== Mouse cerebellum versus frontal cortex proteome [1-453 of 2265] ==

Cerebellum and left frontal cortex were dissected from the same adult mice and their proteomes compared by label-free mass spectrometry. The mice were homozygous for a floxed Atxn2l allele, with or without a tamoxifen-inducible Cre driven by the CamK2a promoter, and all received tamoxifen in early adulthood. Both genotypes are pooled here, so the comparison reflects differences between the two brain regions.

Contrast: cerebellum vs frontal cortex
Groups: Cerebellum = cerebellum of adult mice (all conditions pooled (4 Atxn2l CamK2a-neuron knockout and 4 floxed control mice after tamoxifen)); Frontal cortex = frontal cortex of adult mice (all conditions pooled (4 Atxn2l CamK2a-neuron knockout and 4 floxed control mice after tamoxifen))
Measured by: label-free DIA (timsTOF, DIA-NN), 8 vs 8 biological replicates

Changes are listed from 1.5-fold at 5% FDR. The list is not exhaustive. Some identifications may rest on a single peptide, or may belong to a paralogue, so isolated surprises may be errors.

Of 6665 proteins compared, 1157 were higher and 1108 lower in “Cerebellum” than in “Frontal cortex”.

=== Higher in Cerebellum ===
HOMER3 | 160×
CA8 | 110×
Protein FAM107B isoform X1 (Fam107b) from Dipodomys ordii | 50×
GRID2 | 33×
ATP2A3 | 24×
SLC6A5 | 19×
MTSS1 | 19×
RAC2 | 18×
DPF3 | 17×
GRID2IP | 16×
ICMT | 15×
PLEKHD1 | 13×
CHN2 | 13×
CBLN1 | 12×
PPP1R17 | 11×
KCNC3 | 9.5×
EPS8L2 | 8.5×
CTNNA3 | 8.3×
PLCB4 | 8.2×
LYN | 8.1×
TRPC3 | 7.9×
H2AC21 | 7.9×
ITPR1 | 7.8×
H1-5 | 7.2×
Transmembrane protein 266 (TMEM266) from Anas platyrhynchos | 6.9×
ANK1 | 6.7×
HMGA1 | 6.4×
HOPX | 6.4×
RPS6KA1 | 6.3×
GRM1 | 6.1×
SPARC | 6×
CALB2 | 5.9×
H1-4 | 5.9×
EPN3 | 5.9×
SYT2 | 5.7×
RGS8 | 5.7×
INPP5A | 5.6×
PDE5A | 5.4×
PRKG1 | 5.3×
SHISA6 | 5.3×
CALB1 | 5.2×
TNC | 5.1×
UNC13C | 5.1×
RYR1 | 5.1×
EPB41 | 5×
CACNA1G | 5×
HPCAL1 | 4.9×
GRIA4 | 4.8×
KCNJ12 | 4.8×
CDC42EP4 | 4.8×
DUSP10 | 4.8×
ARL6IP4 | 4.6×
HHATL | 4.5×
NFIA | 4.5×
CGGBP1 | 4.5×
CLIC6 | 4.5×
SLC38A1 | 4.5×
ZBTB18 | 4.4×
H1-0 | 4.4×
CA7 | 4.3×
SHF | 4.3×
AFAP1L2 | 4.3×
Uncharacterized protein tmem200b (tmem200b) from Notothenia coriiceps | 4.2×
FGF1 | 4.2×
SP2 | 4.2×
AKAP2 | 4.1×
TMPO | 4.1×
CDK19 | 4.1×
TUBB2A | 4.1×
VIM | 4×
ZNF22 | 4×
Transmembrane protein 163 (Tmem163) from Mesembrinibis cayennensis | 4×
FAT1 | 4×
NRF1 | 4×
GPR37L1 | 3.9×
FLYWCH1 | 3.9×
KCNIP4 | 3.8×
PDE1C | 3.8×
GIT2 | 3.8×
RAD21 | 3.8×
PDE9A | 3.8×
VAMP8 | 3.7×
PLCB3 | 3.7×
PHC2 | 3.7×
PCIF1 | 3.6×
LMNB2 | 3.6×
ZFPM2 | 3.6×
ARAP1 | 3.6×
CTBP2 | 3.6×
ESRRG | 3.6×
PSD2 | 3.6×
VEZF1 | 3.5×
ITGB5 | 3.5×
SPAG1 | 3.5×
SP4 | 3.5×
Transmembrane protein 201 isoform X1 (TMEM201) from Panthera pardus | 3.5×
GABPB1 | 3.5×
NFIX | 3.5×
UBASH3B | 3.5×
KCNC1 | 3.4×
RBM42 | 3.4×
ALDH1A1 | 3.4×
RBM7 | 3.4×
CLIC1 | 3.4×
MACROH2A1 | 3.3×
DDAH2 | 3.3×
TRPM3 | 3.3×
ALKBH5 | 3.3×
CAND2 | 3.3×
RPS6KA5 | 3.3×
TBC1D4 | 3.3×
FAM13A | 3.3×
DNER | 3.2×
MSN | 3.2×
GATAD2A | 3.2×
RPRD1B | 3.2×
PDS5B | 3.2×
NFIB | 3.2×
KCNJ10 | 3.2×
RIMS4 | 3.2×
SQOR | 3.2×
ETNPPL | 3.2×
CACNA2D2 | 3.2×
MAZ | 3.1×
LGI2 | 3.1×
MACROH2A2 | 3.1×
ALDH1A2 | 3.1×
CPNE9 | 3.1×
CTCF | 3.1×
HMGB1 | 3.1×
BAG3 | 3.1×
ACSBG1 | 3.1×
HM13 | 3×
Zinc finger protein 385A (ZNF385A) from Capra hircus | 3×
SVIL | 3×
KCTD12 | 3×
CDS1 | 3×
VAMP1 | 3×
FEN1 | 3×
NEUROD2 | 3×
CDYL2 | 3×
KAT7 | 3×
WBP11 | 3×
MPP7 | 3×
ODF2 | 3×
ZNF143 | 3×
ALS2 | 3×
SLC5A3 | 3×
DUSP15 | 2.9×
GLYR1 | 2.9×
ABLIM3 | 2.9×
TUBA8 | 2.9×
EHD1 | 2.9×
GALNT13 | 2.9×
Zinc finger protein 385B isoform X9 (ZNF385B) from Pogona vitticeps | 2.9×
CACNG7 | 2.9×
RBM4B | 2.9×
NFYB | 2.9×
ESS2 | 2.8×
NFIC | 2.8×
BRPF1 | 2.8×
TERF2 | 2.8×
NRG2 | 2.8×
LANCL3 | 2.8×
CLMN | 2.8×
DIS3 | 2.8×
NFYC | 2.8×
FOXO3 | 2.8×
DDX21 | 2.8×
NOVA1 | 2.8×
KANK2 | 2.8×
ZNF687 | 2.8×
NMNAT1 | 2.8×
GPD1 | 2.8×
GABRD | 2.8×
PPP1R16B | 2.8×
SLC12A4 | 2.8×
KANSL3 | 2.7×
HMGB2 | 2.7×

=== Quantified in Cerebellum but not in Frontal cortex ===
CEP76 | 8/8 replicates
SLC1A6 | 8/8 replicates
FAT2 | 8/8 replicates
GABRA6 | 8/8 replicates
PLD5 | 8/8 replicates
SLC9A3 | 8/8 replicates
ZIC2 | 8/8 replicates
CBLN3 | 8/8 replicates
USP3 | 7/8 replicates
GPR63 | 7/8 replicates
NEUROD1 | 8/8 replicates
PAX6 | 8/8 replicates
KRT8 | 7/8 replicates
SPRY3 | 8/8 replicates
ZNF521 | 8/8 replicates
EN2 | 8/8 replicates
ST18 | 8/8 replicates
GDF10 | 8/8 replicates
SHISA8 | 8/8 replicates
SCRT1 | 7/8 replicates
BBOX1 | 8/8 replicates
CD44 | 8/8 replicates
MAB21L1 | 7/8 replicates
BARHL2 | 8/8 replicates
MYT1 | 8/8 replicates
PCSK6 | 7/8 replicates
MSANTD2 | 8/8 replicates
RDH5 | 7/8 replicates
LHX1 | 7/8 replicates
PPM1D | 8/8 replicates
UST | 8/8 replicates
UNCX | 8/8 replicates
ZFP3 | 7/8 replicates
TFAP2A | 7/8 replicates
P2RY1 | 8/8 replicates
TINF2 | 8/8 replicates
CREBRF | 7/8 replicates
PHF8 | 8/8 replicates

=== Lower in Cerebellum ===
STX1A | 63×
CAMKV | 48×
CPNE5 | 38×
SYNPO | 37×
AKAP5 | 32×
CRYM | 29×
GRIN2B | 26×
ACTN2 | 25×
PDE1A | 21×
NRGN | 21×
NGEF | 21×
GDA | 20×
GRM5 | 18×
CACNG3 | 18×
KCTD16 | 17×
SHISA7 | 17×
ILDR2 | 16×
BASP1 | 16×
GNG4 | 16×
NECAB1 | 15×
RASAL1 | 15×
SH3GL3 | 14×
SRR | 14×
PHACTR1 | 14×
LINGO1 | 13×
RASGRF2 | 12×
LY6H | 12×
DLGAP2 | 12×
PLXND1 | 12×
LRRC7 | 11×
HPCAL4 | 11×
SYT17 | 10×
STK32C | 9.8×
AK5 | 9.8×
SYNGAP1 | 9.5×
PTPN5 | 9.3×
TNFAIP8L3 | 8.9×
FHL2 | 8.9×
RASGEF1A | 8.7×
CELF5 | 8.7×
ADCY5 | 8.6×
ALDH1B1 | 8.6×
TIAM2 | 8.6×
EPHA4 | 8.5×
CPLX3 | 8.3×
CDH13 | 8.3×
C2CD4C | 8.2×
CAMK2A | 8.1×
RGS14 | 8.1×
CPNE4 | 7.9×
PTK2B | 7.8×
ELFN2 | 7.6×
KHDRBS3 | 7.5×
COBL | 7.3×
PDE2A | 6.8×
HOMER1 | 6.8×
GRM3 | 6.8×
GNAL | 6.7×
CHAT | 6.6×
LRRTM1 | 6.5×
PDE10A | 6.4×
PRKAR2B | 6.4×
PDE8B | 6.3×
PHF24 | 6.3×
SEPTIN9 | 6.3×
NPTXR | 6.2×
ASTN1 | 6.2×
ARHGAP25 | 6.2×
CACNG8 | 6.2×
CACNA1E | 6.2×
CD47 | 6.1×
ARHGAP33 | 6.1×
GFRA2 | 6.1×
ACTN1 | 6.1×
RAP2B | 6×
DGKB | 6×
CPNE6 | 6×
KCNA4 | 6×
PLEKHG5 | 6×
PRRT3 | 5.9×
PDE1B | 5.9×
NSG2 | 5.9×
MRTFB | 5.8×
CSPG5 | 5.8×
ROBO2 | 5.8×
CDH6 | 5.8×
BOK | 5.8×
ARPP21 | 5.8×
RIMBP2 | 5.7×
CAMK2N1 | 5.6×
CNTN4 | 5.6×
SLC24A4 | 5.6×
OPCML | 5.5×
CSMD1 | 5.5×
CSMD2 | 5.5×
FRMPD3 | 5.4×
PPP1R1A | 5.4×
TTLL5 | 5.3×
ATP2B4 | 5.3×
SIPA1L1 | 5.2×
RAB3B | 5.1×
PYGL | 5.1×
CACNB1 | 5.1×
MAPK15 | 5.1×
Transmembrane protein 178B isoform X1 (TMEM178B) | 5.1×
LRRTM2 | 5.1×
DOC2A | 5.1×
PPP1R3G | 5.1×
PLXNA2 | 5.1×
CNTN3 | 5×
FLRT2 | 5×
CDK5R2 | 5×
PRICKLE2 | 4.9×
SLC18A2 | 4.8×
SH2D5 | 4.8×
NDUFA10 | 4.8×
FAM81A | 4.8×
SMPD3 | 4.7×
TANC2 | 4.7×
OLFM2 | 4.7×
CACNB3 | 4.7×
PCDHGC5 | 4.7×
FBXL16 | 4.6×
SDK2 | 4.6×
CBLN4 | 4.6×
ERC2 | 4.6×
SNX7 | 4.5×
VGF | 4.5×
GRIK5 | 4.5×
CADM2 | 4.5×
AGAP2 | 4.5×
PIANP | 4.5×
CACNA1B | 4.4×
NTNG1 | 4.4×
ADGRB2 | 4.4×
NSMF | 4.4×
TPD52L1 | 4.4×
GRM7 | 4.4×
DCLK1 | 4.4×
GABRA4 | 4.4×
PCDH10 | 4.3×
KCNB1 | 4.3×
GABRA3 | 4.3×
EPHA5 | 4.3×
LIMD2 | 4.3×
SYTL2 | 4.3×
LRRC73 | 4.2×
SORBS2 | 4.2×
KCNQ3 | 4.2×
SHANK3 | 4.2×
PPP1R9A | 4.2×
PLCB1 | 4.1×
TPH2 | 4.1×
KALRN | 4.1×
CRIP2 | 4.1×
PLPPR3 | 4.1×
SORCS1 | 4.1×
SYT5 | 4×
PLPPR2 | 4×
CACNA2D1 | 4×
C8orf34 | 4×
ARC | 4×
PRKAA2 | 4×
LRRC75A | 3.9×
CDH10 | 3.9×
GPR26 | 3.9×
CACNA2D3 | 3.9×
ERF | 3.9×
NYAP2 | 3.9×
NWD2 | 3.9×
PCDH1 | 3.9×
OCIAD2 | 3.9×
HEBP1 | 3.8×
ANKS1B | 3.8×
GNB3 | 3.8×
BEGAIN | 3.8×
LRFN5 | 3.8×
SGTB | 3.8×
CRACDL | 3.8×

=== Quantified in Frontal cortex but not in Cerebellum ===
CHRM1 | 8/8 replicates
STUM | 8/8 replicates
VIP | 8/8 replicates
RGS9 | 8/8 replicates
ICAM5 | 8/8 replicates
TBR1 | 8/8 replicates
KCNJ4 | 8/8 replicates
PDE4A | 8/8 replicates
NETO1 | 8/8 replicates
PCDH19 | 8/8 replicates
EGR1 | 7/8 replicates
SLC6A3 | 7/8 replicates
Transmembrane protein 132B (TMEM132B) | 8/8 replicates
ZNF365 | 8/8 replicates
BCL11B | 8/8 replicates
ISLR2 | 8/8 replicates
NAV3 | 8/8 replicates
MLIP | 8/8 replicates
NPY | 8/8 replicates
VSTM2B | 8/8 replicates
CRHBP | 8/8 replicates
RTN4RL2 | 8/8 replicates
GSG1L | 8/8 replicates
ENC1 | 8/8 replicates
SEC14L3 | 7/8 replicates
EPHB6 | 7/8 replicates
OPRD1 | 8/8 replicates
LMO3 | 8/8 replicates
MAST3 | 8/8 replicates
BIN2 | 8/8 replicates
NPTX2 | 8/8 replicates
RIN1 | 8/8 replicates
MYRIP | 8/8 replicates
KCNH3 | 8/8 replicates
PAK6 | 8/8 replicates
LINGO2 | 8/8 replicates
SATB1 | 8/8 replicates
FOXG1 | 8/8 replicates
SLC17A8 | 8/8 replicates
ANKDD1A | 7/8 replicates
SLIT1 | 8/8 replicates
FBXL2 | 8/8 replicates
SATB2 | 8/8 replicates
LDB2 | 7/8 replicates
EPHA7 | 7/8 replicates
FRZB | 8/8 replicates
TAMALIN | 7/8 replicates
CDH9 | 8/8 replicates
SH3RF3 | 8/8 replicates
DKK3 | 7/8 replicates
PCDH8 | 8/8 replicates
PEX1 | 7/8 replicates
SYTL5 | 7/8 replicates
CHST1 | 8/8 replicates
ALK | 7/8 replicates
VILL | 8/8 replicates
ACVR2A | 7/8 replicates

Proteins higher in cerebellum include Purkinje cell markers (CA8, HOMER3, GRID2, GRID2IP, PPP1R17, ITPR1) and granule cell markers (GABRA6, CBLN3, NEUROD1, ZIC2). Frontal cortex is marked by pyramidal neuron and forebrain proteins such as SATB2, TBR1, NRGN, CAMKV, GRIN2B and GRM5. Detection of the dopamine transporter SLC6A3 and RGS9 only in frontal cortex probably reflects dopaminergic afferents or a little adjacent striatal tissue.